**Fluopyram**

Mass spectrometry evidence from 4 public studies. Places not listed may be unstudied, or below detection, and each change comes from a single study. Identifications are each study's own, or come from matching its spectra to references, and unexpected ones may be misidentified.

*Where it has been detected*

  fruit (Fragaria x ananassa)  1 study
  tomato (Solanum lycopersicum)  1 study
  wastewater effluent (microbial community)  1 study
  sea spray aerosol (microbial community)  1 study